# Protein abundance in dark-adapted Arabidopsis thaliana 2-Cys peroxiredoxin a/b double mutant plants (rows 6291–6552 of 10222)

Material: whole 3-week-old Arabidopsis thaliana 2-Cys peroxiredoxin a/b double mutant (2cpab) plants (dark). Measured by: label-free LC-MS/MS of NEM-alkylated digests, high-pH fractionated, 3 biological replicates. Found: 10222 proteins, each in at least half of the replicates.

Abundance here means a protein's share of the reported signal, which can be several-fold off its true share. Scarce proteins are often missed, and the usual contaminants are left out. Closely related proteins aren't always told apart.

| rank | gene | name | share (ppm) | detected in |
| --- | --- | --- | --- | --- |
| 6291 | At1g23460 | Pectin lyase-like superfamily protein | 9.9 | 3/3 |
| 6292 | GTE1 | Transcription factor GTE1 | 9.9 | 3/3 |
| 6293 | At2g47380 | Probable cytochrome c oxidase subunit 5C-1 | 9.9 | 3/3 |
| 6294 | ATTI6 | Defensin-like protein 197 | 9.9 | 3/3 |
| 6295 | XTH28 | Probable xyloglucan endotransglucosylase/hydrolase protein 28 | 9.9 | 3/3 |
| 6296 | PEX19-1 | Peroxisome biogenesis protein 19-1 | 9.9 | 3/3 |
| 6297 | DPBF3 | ABSCISIC ACID-INSENSITIVE 5-like protein 2 | 9.9 | 3/3 |
| 6298 | At5g56140 | KH domain-containing protein At5g56140 | 9.9 | 3/3 |
| 6299 | NAC052 | NAC domain containing protein 52 | 9.9 | 3/3 |
| 6300 | FLXL2 | Protein FLX-like 2 | 9.9 | 3/3 |
| 6301 | At1g67580 | cyclin-dependent kinase | 9.9 | 3/3 |
| 6302 | At5g58950 | At5g58950 | 9.9 | 3/3 |
| 6303 | At1g63860 | Disease resistance protein (TIR-NBS-LRR class) family | 9.9 | 3/3 |
| 6304 | At4g02290 | Endoglucanase 17 | 9.9 | 3/3 |
| 6305 | CRR3 | Chlororespiratory reduction 3 | 9.9 | 3/3 |
| 6306 | At5g65520 | Tetratricopeptide repeat (TPR)-like superfamily protein | 9.9 | 3/3 |
| 6307 | UPF3 | Regulator of nonsense transcripts UPF3 | 9.9 | 3/3 |
| 6308 | MTERF5 | Transcription termination factor MTERF5, chloroplastic | 9.8 | 3/3 |
| 6309 | At1g19990 | Nucleolin | 9.8 | 3/3 |
| 6310 | UBA1B | UBP1-associated proteins 1B | 9.8 | 3/3 |
| 6311 | At3g03320 | At3g03320 | 9.8 | 3/3 |
| 6312 | HPAT3 | Hydroxyproline O-arabinosyltransferase 3 | 9.8 | 3/3 |
| 6313 | UBC7 | Ubiquitin-conjugating enzyme E2 7 | 9.8 | 3/3 |
| 6314 | ERD6 | Sugar transporter ERD6 | 9.8 | 3/3 |
| 6315 | PFD4 | Prefoldin subunit 4 | 9.8 | 3/3 |
| 6316 | CPK6 | Calcium-dependent protein kinase 6 | 9.8 | 3/3 |
| 6317 | At5g20160 | Ribonucloprotein | 9.8 | 3/3 |
| 6318 | AT1G16270 | F3O9.7 protein | 9.8 | 3/3 |
| 6319 | SCA3 | DNA-directed RNA polymerase | 9.8 | 3/3 |
| 6320 | At1g11800 | At1g11800/F25C20_3 | 9.8 | 3/3 |
| 6321 | At4g13500 | At4g13500 | 9.8 | 3/3 |
| 6322 | TMN3 | Transmembrane 9 superfamily member 3 | 9.8 | 3/3 |
| 6323 | At2g24580 | Probable sarcosine oxidase | 9.8 | 3/3 |
| 6324 | TS2 | Threonine synthase 2, chloroplastic | 9.8 | 3/3 |
| 6325 | Negative | NOT2 / NOT3 / NOT5 family | 9.8 | 3/3 |
| 6326 | SKI2 | DExH-box ATP-dependent RNA helicase DExH11 | 9.8 | 3/3 |
| 6327 | MCM7 | DNA replication licensing factor MCM7 | 9.8 | 3/3 |
| 6328 | RIBA3 | Monofunctional riboflavin biosynthesis protein RIBA 3, chloroplastic | 9.8 | 3/3 |
| 6329 | CHI-B | Basic endochitinase B | 9.8 | 3/3 |
| 6330 | AHL11 | AT-hook motif nuclear-localized protein 11 | 9.8 | 3/3 |
| 6331 | TBL25 | Protein trichome birefringence-like 25 | 9.8 | 3/3 |
| 6332 | UGT84A2 | UDP-glycosyltransferase 84A2 | 9.8 | 3/3 |
| 6333 | CTR1 | Serine/threonine-protein kinase CTR1 | 9.8 | 3/3 |
| 6334 | CNGC3 | Probable cyclic nucleotide-gated ion channel 3 | 9.8 | 3/3 |
| 6335 | At5g44590 | S-adenosyl-L-methionine-dependent methyltransferases superfamily protein | 9.7 | 3/3 |
| 6336 | CLPS3 | Protein CLP1 homolog | 9.7 | 3/3 |
| 6337 | MOS14 | Transportin MOS14 | 9.7 | 3/3 |
| 6338 | BBD1 | Bifunctional nuclease 1 | 9.7 | 3/3 |
| 6339 | DAPB2 | 4-hydroxy-tetrahydrodipicolinate reductase 2, chloroplastic | 9.7 | 3/3 |
| 6340 | At4g13220 | At4g13220 | 9.7 | 3/3 |
| 6341 | At3g52570 | AT3g52570/F22O6_50 | 9.7 | 3/3 |
| 6342 | BAG1 | BAG family molecular chaperone regulator 1 | 9.7 | 3/3 |
| 6343 | RER1A | Protein RER1A | 9.7 | 3/3 |
| 6344 | AL7 | PHD finger protein ALFIN-LIKE 7 | 9.7 | 3/3 |
| 6345 | At5g08680 | ATP synthase subunit beta-3, mitochondrial | 9.7 | 3/3 |
| 6346 | CYP72A15 | Cytochrome P450, family 72, subfamily A, polypeptide 15 | 9.7 | 3/3 |
| 6347 | At1g30240 | Proline-, glutamic acid/leucine-rich protein | 9.7 | 3/3 |
| 6348 | At4g28000 | P-loop containing nucleoside triphosphate hydrolases superfamily protein | 9.7 | 3/3 |
| 6349 | NAC016 | NAC domain containing protein 16 | 9.7 | 3/3 |
| 6350 | At3g15980 | Coatomer subunit beta' | 9.7 | 3/3 |
| 6351 | At2g19490 | DNA repair protein recA homolog 3, mitochondrial | 9.7 | 3/3 |
| 6352 | CBL9 | Calcineurin B-like protein 9 | 9.7 | 3/3 |
| 6353 | At1g30680 | Twinkle homolog protein, chloroplastic/mitochondrial | 9.7 | 3/3 |
| 6354 | AUR2 | Aurora kinase | 9.6 | 3/3 |
| 6355 | SWAP70 | At2g30880/F7F1.9 | 9.6 | 3/3 |
| 6356 | NOT10 | AT5g35440/MOK9_2 | 9.6 | 3/3 |
| 6357 | SMT3 | 24-methylenesterol C-methyltransferase 3 | 9.6 | 3/3 |
| 6358 | OR | Protein ORANGE, chloroplastic | 9.6 | 3/3 |
| 6359 | NRPB9B | RNA polymerases M/15 Kd subunit | 9.6 | 3/3 |
| 6360 | RACK1B | Small ribosomal subunit protein RACK1y | 9.6 | 3/3 |
| 6361 | CABIN1 | Tetratricopeptide repeat (TPR)-like superfamily protein | 9.6 | 3/3 |
| 6362 | SRK2C | Serine/threonine-protein kinase SRK2C | 9.6 | 3/3 |
| 6363 | ML5 | Protein MEI2-like 5 | 9.6 | 3/3 |
| 6364 | VQ19 | VQ motif-containing protein 19 | 9.6 | 3/3 |
| 6365 | TOP6B | DNA topoisomerase 6 subunit B | 9.6 | 3/3 |
| 6366 | EB1A | Microtubule-associated protein RP/EB family member 1A | 9.6 | 3/3 |
| 6367 | DCP5-L | Decapping 5-like protein | 9.6 | 3/3 |
| 6368 | At1g07080 | At1g07080/F10K1_15 | 9.6 | 2/3 |
| 6369 | RPL30B | Large ribosomal subunit protein eL30y | 9.6 | 3/3 |
| 6370 | TSB2 | Tryptophan synthase beta chain 2, chloroplastic | 9.6 | 3/3 |
| 6371 | At4g23740 | Probable inactive receptor kinase At4g23740 | 9.6 | 3/3 |
| 6372 | IDH3 | Isocitrate dehydrogenase [NAD] regulatory subunit 3, mitochondrial | 9.6 | 3/3 |
| 6373 | TKPR2 | Tetraketide alpha-pyrone reductase 2 | 9.6 | 3/3 |
| 6374 | NQR | ARP protein (REF) | 9.6 | 3/3 |
| 6375 | NUDT27 | Nudix hydrolase 27, chloroplastic | 9.6 | 3/3 |
| 6376 | DPD1 | Exonuclease DPD1, chloroplastic/mitochondrial | 9.6 | 3/3 |
| 6377 | PUB11 | U-box domain-containing protein 11 | 9.6 | 3/3 |
| 6378 | MED28 | Mediator of RNA polymerase II transcription subunit 28 | 9.6 | 3/3 |
| 6379 | RH16 | DEAD-box ATP-dependent RNA helicase 16 | 9.6 | 3/3 |
| 6380 | CSN6A | COP9 signalosome complex subunit 6a | 9.5 | 3/3 |
| 6381 | CIP41 | COP1-interacting protein 4.1 | 9.5 | 3/3 |
| 6382 | RSA1 | Protein SHORT ROOT IN SALT MEDIUM 1 | 9.5 | 3/3 |
| 6383 | SPDS3 | Spermidine synthase 3 | 9.5 | 3/3 |
| 6384 | ABCI17 | ABC transporter I family member 17 | 9.5 | 3/3 |
| 6385 | EMB2756 | Transmembrane protein (DUF616) | 9.5 | 3/3 |
| 6386 | HSCB | Iron-sulfur cluster co-chaperone protein HscB homolog | 9.5 | 3/3 |
| 6387 | MCO15.13 | glucan endo-1,3-beta-D-glucosidase | 9.5 | 3/3 |
| 6388 | At2g25270 | Transmembrane protein | 9.5 | 3/3 |
| 6389 | At2g40860 | Protein kinase family protein / protein phosphatase 2C (PP2C) family protein | 9.5 | 3/3 |
| 6390 | At4g22530 | S-adenosyl-L-methionine-dependent methyltransferases superfamily protein | 9.5 | 3/3 |
| 6391 | At2g29210 | Splicing factor PWI domain-containing protein | 9.5 | 3/3 |
| 6392 | At4g27270 | Probable NAD(P)H dehydrogenase (quinone) FQR1-like 1 | 9.5 | 3/3 |
| 6393 | MBG8.14 | Inositol-1,4,5-trisphosphate 5-phosphatase | 9.5 | 3/3 |
| 6394 | CYP89A2 | Cytochrome P450 89A2 | 9.5 | 3/3 |
| 6395 | At2g24440 | Expressed protein | 9.5 | 3/3 |
| 6396 | AT1G73180 | Eukaryotic translation initiation factor 2A | 9.5 | 3/3 |
| 6397 | ABCG12 | ABC transporter G family member 12 | 9.5 | 3/3 |
| 6398 | At3g01260 | Galactose mutarotase-like superfamily protein | 9.5 | 3/3 |
| 6399 | PVA43 | Vesicle-associated protein 4-3 | 9.5 | 3/3 |
| 6400 | ZOP1 | Zinc finger protein ZOP1 | 9.5 | 3/3 |
| 6401 | MCB17.18 | RNA recognition motif XS domain protein | 9.5 | 3/3 |
| 6402 | At2g30720 | At2g30720 | 9.5 | 3/3 |
| 6403 | PAT1H1 | Protein PAT1 homolog 1 | 9.5 | 3/3 |
| 6404 | At2g02730 | At2g02730 | 9.5 | 3/3 |
| 6405 | At3g24040 | Core-2/I-branching beta-1,6-N-acetylglucosaminyltransferase family protein | 9.5 | 3/3 |
| 6406 | DPB3-1 | DNA polymerase II subunit B3-1 | 9.5 | 3/3 |
| 6407 | TRN2 | Protein TORNADO 2 | 9.5 | 3/3 |
| 6408 | T2E22.4 | AT3g12650/T2E22_103 | 9.4 | 3/3 |
| 6409 | GTE5 | Transcription factor GTE5, chloroplastic | 9.4 | 3/3 |
| 6410 | GSTU26 | Glutathione S-transferase U26 | 9.4 | 3/3 |
| 6411 | GRF11 | 14-3-3-like protein GF14 omicron | 9.4 | 3/3 |
| 6412 | ELP | At1g12090/T28K15.14 | 9.4 | 3/3 |
| 6413 | At1g59710 | Actin cross-linking protein (DUF569) | 9.4 | 3/3 |
| 6414 | OXA1 | Mitochondrial inner membrane protein OXA1 | 9.4 | 3/3 |
| 6415 | O3L4 | Protein OXIDATIVE STRESS 3 LIKE 4 | 9.4 | 3/3 |
| 6416 | GPAT8 | Probable glycerol-3-phosphate acyltransferase 8 | 9.4 | 3/3 |
| 6417 | PES2 | Phytyl ester synthase 2, chloroplastic | 9.4 | 3/3 |
| 6418 | T4C21_90 | At3g60680 | 9.4 | 3/3 |
| 6419 | AT1G13160 | Protein SDA1 | 9.4 | 3/3 |
| 6420 | JASSY | OBP32pep, putative (DUF220) | 9.4 | 3/3 |
| 6421 | At1g20670 | At1g20670 | 9.4 | 3/3 |
| 6422 | At3g63550 | Putative RING-type E3 ubiquitin transferase C3H69 | 9.4 | 3/3 |
| 6423 | VTC2 | GDP-L-galactose phosphorylase 1 | 9.4 | 3/3 |
| 6424 | RICE1 | Protein RISC-INTERACTING CLEARING 3'-5' EXORIBONUCLEASE 1 | 9.3 | 3/3 |
| 6425 | PBL19 | Probable serine/threonine-protein kinase PBL19 | 9.3 | 3/3 |
| 6426 | At2g25510 | Transmembrane protein | 9.3 | 3/3 |
| 6427 | PABN2 | Polyadenylate-binding protein 2 | 9.3 | 3/3 |
| 6428 | At4g23730 | glucose-6-phosphate 1-epimerase | 9.3 | 3/3 |
| 6429 | At3g17350 | Wall-associated receptor kinase carboxy-terminal protein | 9.3 | 3/3 |
| 6430 | At1g09160 | Probable protein phosphatase 2C 5 | 9.3 | 3/3 |
| 6431 | MMI9.4 | Embryo-specific protein 3, (ATS3) | 9.3 | 3/3 |
| 6432 | At1g47380 | Probable protein phosphatase 2C 12 | 9.3 | 3/3 |
| 6433 | ARR4 | Response regulator 4 | 9.3 | 3/3 |
| 6434 | F8A24.10 | AT3g09850/F8A24_10 | 9.3 | 3/3 |
| 6435 | CDC73 | Protein CDC73 homolog | 9.3 | 3/3 |
| 6436 | At5g61910 | DCD (Development and Cell Death) domain protein | 9.3 | 3/3 |
| 6437 | SAC3A | SAC3 family protein A | 9.3 | 3/3 |
| 6438 | F26K9_80 | Uncharacterized protein At3g62650; F26K9_80 | 9.3 | 3/3 |
| 6439 | At3g07565 | Histone H2A deubiquitinase (DUF3755) | 9.3 | 3/3 |
| 6440 | ELI5 | Phenylacetaldehyde synthase | 9.3 | 3/3 |
| 6441 | At2g03430 | Ankyrin repeat family protein | 9.3 | 3/3 |
| 6442 | At1g01920 | SET domain-containing protein | 9.3 | 3/3 |
| 6443 | At4g16580 | Probable protein phosphatase 2C 55 | 9.3 | 3/3 |
| 6444 | RPL31A | Large ribosomal subunit protein eL31z | 9.3 | 3/3 |
| 6445 | OSB3 | Organellar single-stranded DNA binding protein 3 | 9.3 | 3/3 |
| 6446 | At3g53650 | Histone H2B.8 | 9.2 | 3/3 |
| 6447 | RABG3C | Ras-related protein RABG3c | 9.2 | 3/3 |
| 6448 | HGPT | Hypoxanthine phosphoribosyltransferase | 9.2 | 3/3 |
| 6449 | DL4875C | SBP (S-ribonuclease binding protein) family protein | 9.2 | 2/3 |
| 6450 | HVA22I | HVA22-like protein i | 9.2 | 3/3 |
| 6451 | GYRBM | DNA gyrase subunit B, mitochondrial | 9.2 | 3/3 |
| 6452 | At3g09800 | Coatomer subunit zeta-2 | 9.2 | 3/3 |
| 6453 | NOC4 | Protein NUCLEOLAR COMPLEX ASSOCIATED 4 | 9.2 | 3/3 |
| 6454 | CER16 | Protein ECERIFERUM 16 | 9.2 | 3/3 |
| 6455 | GLCNAC1PUT1 | UDP-N-acetylglucosamine diphosphorylase 1 | 9.2 | 3/3 |
| 6456 | AAP19-1 | AP-1 complex subunit sigma-1 | 9.2 | 3/3 |
| 6457 | At2g36930 | Expressed protein | 9.2 | 3/3 |
| 6458 | NRPB7 | DNA-directed RNA polymerase II subunit 7 | 9.2 | 3/3 |
| 6459 | BCA2 | Beta carbonic anhydrase 2, chloroplastic | 9.2 | 3/3 |
| 6460 | At3g10970 | Haloacid dehalogenase-like hydrolase (HAD) superfamily protein | 9.2 | 3/3 |
| 6461 | At2g29290 | Tropinone reductase homolog At2g29290 | 9.2 | 3/3 |
| 6462 | FIB1 | rRNA 2'-O-methyltransferase fibrillarin 1 | 9.2 | 3/3 |
| 6463 | At2g20550 | At2g20550 | 9.2 | 3/3 |
| 6464 | At1g76210 | At1g76210 | 9.2 | 3/3 |
| 6465 | ANN3 | Annexin D3 | 9.2 | 3/3 |
| 6466 | At1g18950 | DDT domain superfamily | 9.2 | 3/3 |
| 6467 | At4g10970 | AT4G10970 protein | 9.2 | 3/3 |
| 6468 | CDS1 | Phosphatidate cytidylyltransferase 1 | 9.2 | 3/3 |
| 6469 | CSTF64 | Cleavage stimulating factor 64 | 9.2 | 3/3 |
| 6470 | LPAT2 | 1-acyl-sn-glycerol-3-phosphate acyltransferase 2 | 9.2 | 3/3 |
| 6471 | MJE7.7 | FAD-dependent oxidoreductase family protein | 9.2 | 3/3 |
| 6472 | HCF153 | AT4g31560 | 9.2 | 3/3 |
| 6473 | At1g53265 | FLYWCH-type domain-containing protein | 9.2 | 3/3 |
| 6474 | GPAT4 | Glycerol-3-phosphate 2-O-acyltransferase 4 | 9.2 | 3/3 |
| 6475 | BZIP18 | bZIP transcription factor 18 | 9.2 | 3/3 |
| 6476 | At1g70740 | Cysteine-rich receptor-like protein kinase 43 | 9.2 | 2/3 |
| 6477 | srpk3 | Protein kinase superfamily protein | 9.1 | 3/3 |
| 6478 | At1g18360 | Alpha/beta-Hydrolases superfamily protein | 9.1 | 3/3 |
| 6479 | At1g66130 | NAD(P)-binding Rossmann-fold superfamily protein | 9.1 | 3/3 |
| 6480 | PDS5E | Sister chromatid cohesion protein PDS5 homolog E | 9.1 | 3/3 |
| 6481 | FUT5 | Probable fucosyltransferase 5 | 9.1 | 3/3 |
| 6482 | At3g60450 | Phosphoglycerate mutase family protein | 9.1 | 3/3 |
| 6483 | NTMC2T6.1 | C2 domain-containing protein At1g53590 | 9.1 | 3/3 |
| 6484 | At1g78200 | Probable protein phosphatase 2C 17 | 9.1 | 3/3 |
| 6485 | At5g19900 | AT5G19900 protein | 9.1 | 3/3 |
| 6486 | ATINFC-1 | Translation initiation factor 3 (IF-3) family protein | 9.1 | 3/3 |
| 6487 | SIGB | RNA polymerase sigma factor sigB | 9.1 | 3/3 |
| 6488 | OFUT30 | O-fucosyltransferase 30 | 9.1 | 3/3 |
| 6489 | UKL4 | Uridine kinase-like protein 4 | 9.1 | 3/3 |
| 6490 | At2g30930 | Expressed protein | 9.1 | 3/3 |
| 6491 | At1g07480 | Transcription factor IIA, alpha/beta subunit | 9.1 | 3/3 |
| 6492 | At5g39480 | Putative F-box protein At5g39480 | 9.1 | 3/3 |
| 6493 | OSB2 | Protein OSB2, chloroplastic | 9.1 | 3/3 |
| 6494 | MGH6.2 | Ribosomal protein S5/Elongation factor G/III/V family protein | 9.1 | 3/3 |
| 6495 | At3g03570 | Signal transducer, putative (DUF3550/UPF0682) | 9.1 | 3/3 |
| 6496 | At1g50050 | CAP (Cysteine-rich secretory proteins, Antigen 5, and Pathogenesis-related 1 protein) superfamily protein | 9.1 | 3/3 |
| 6497 | At3g46450 | SEC14 cytosolic factor family protein / phosphoglyceride transfer family protein | 9.1 | 3/3 |
| 6498 | TIFY8 | Protein TIFY 8 | 9.1 | 3/3 |
| 6499 | At5g47540 | Putative MO25-like protein At5g47540 | 9.1 | 3/3 |
| 6500 | VHA-d2 | V-type proton ATPase subunit d2 | 9.1 | 3/3 |
| 6501 | CCaP1 | Cytosolic calcium-binding protein 1 | 9.1 | 3/3 |
| 6502 | At1g33612 | Receptor like protein | 9.1 | 3/3 |
| 6503 | At1g22200 | Endoplasmic reticulum vesicle transporter protein | 9.1 | 3/3 |
| 6504 | At1g08580 | At1g08580 | 9.1 | 3/3 |
| 6505 | At2g29580 | Zinc finger CCCH domain-containing protein 25 | 9.1 | 3/3 |
| 6506 | CPK4 | Calcium-dependent protein kinase 4 | 9 | 3/3 |
| 6507 | MDN11.10 | 2-oxoglutarate (2OG) and Fe(II)-dependent oxygenase superfamily protein | 9 | 3/3 |
| 6508 | DJC76 | Chaperone protein dnaJ C76, chloroplastic | 9 | 3/3 |
| 6509 | AT5G11550 | ARM repeat superfamily protein | 9 | 3/3 |
| 6510 | At5g61520 | Major facilitator superfamily protein | 9 | 3/3 |
| 6511 | At1g77260 | Probable methyltransferase PMT10 | 9 | 3/3 |
| 6512 | At1g58025 | DNA-binding bromodomain-containing protein | 9 | 3/3 |
| 6513 | PAE5 | Pectin acetylesterase 5 | 9 | 3/3 |
| 6514 | CBP60B | Calmodulin-binding protein 60 B | 9 | 3/3 |
| 6515 | At4g30490 | AFG1-like ATPase family protein | 9 | 3/3 |
| 6516 | SCAB1 | Stomatal closure-related actin-binding protein 1 | 9 | 3/3 |
| 6517 | At1g53440 | Probable LRR receptor-like serine/threonine-protein kinase At1g53440 | 9 | 3/3 |
| 6518 | AT3G61690 | Nucleotidyltransferase | 9 | 3/3 |
| 6519 | AT1G15470 | F9L1.42 protein | 9 | 3/3 |
| 6520 | ndhL | NAD(P)H-quinone oxidoreductase subunit L, chloroplastic | 9 | 3/3 |
| 6521 | SCAMP4 | Secretory carrier-associated membrane protein 4 | 9 | 3/3 |
| 6522 | AUG4 | AUGMIN subunit 4 | 9 | 3/3 |
| 6523 | At1g29220 | Transcriptional regulator family protein | 9 | 3/3 |
| 6524 | At2g30320 | Putative tRNA pseudouridine synthase | 9 | 3/3 |
| 6525 | UBC30 | Ubiquitin-conjugating enzyme E2 30 | 9 | 3/3 |
| 6526 | MNF13.22 | AT5g40660/MNF13_180 | 8.9 | 3/3 |
| 6527 | URT1 | UTP:RNA uridylyltransferase 1 | 8.9 | 3/3 |
| 6528 | LTP6 | Non-specific lipid-transfer protein | 8.9 | 3/3 |
| 6529 | KIN7D | Kinesin-like protein KIN-7D, mitochondrial | 8.9 | 3/3 |
| 6530 | At1g20530 | F5M15.15 | 8.9 | 3/3 |
| 6531 | MRA19.15 | Cysteine/Histidine-rich C1 domain family protein | 8.9 | 2/3 |
| 6532 | At1g54920 | Auxilin-related protein 2 | 8.9 | 3/3 |
| 6533 | PAE9 | Pectin acetylesterase 9 | 8.9 | 3/3 |
| 6534 | TZF5 | Zinc finger CCCH domain-containing protein 61 | 8.9 | 3/3 |
| 6535 | SYP43 | Syntaxin-43 | 8.9 | 3/3 |
| 6536 | ETG1 | Mini-chromosome maintenance complex-binding protein | 8.9 | 3/3 |
| 6537 | APY1 | Apyrase 1 | 8.9 | 3/3 |
| 6538 | TYW1 | S-adenosyl-L-methionine-dependent tRNA 4-demethylwyosine synthase | 8.9 | 3/3 |
| 6539 | At3g61420 | BSD domain (BTF2-like transcription factors, Synapse-associated proteins and DOS2-like proteins) | 8.9 | 3/3 |
| 6540 | BXL5 | Probable beta-D-xylosidase 5 | 8.9 | 3/3 |
| 6541 | ALPHAC-AD | AP-2 complex subunit alpha-2 | 8.9 | 3/3 |
| 6542 | At1g31550 | GDSL esterase/lipase At1g31550 | 8.9 | 3/3 |
| 6543 | FBN3B | Plastid-lipid associated protein PAP / fibrillin family protein | 8.9 | 3/3 |
| 6544 | At4g26310 | Elongation factor P (EF-P) family protein | 8.9 | 3/3 |
| 6545 | F2P24.13 | Alpha/beta-Hydrolases superfamily protein | 8.9 | 3/3 |
| 6546 | MQL5.28 | Altered inheritance of mitochondria protein 24, mitochondrial | 8.9 | 3/3 |
| 6547 | LSH6 | Protein LIGHT-DEPENDENT SHORT HYPOCOTYLS 6 | 8.9 | 2/3 |
| 6548 | PICALM1B | ENTH/ANTH/VHS superfamily protein | 8.8 | 3/3 |
| 6549 | At4g36210 | Transmembrane/coiled-coil protein (DUF726) | 8.8 | 3/3 |
| 6550 | HIPP13 | Heavy metal-associated isoprenylated plant protein 13 | 8.8 | 3/3 |
| 6551 | At4g14600 | Bet1-like protein At4g14600 | 8.8 | 3/3 |
| 6552 | SFH3 | SEC14-like 3 | 8.8 | 3/3 |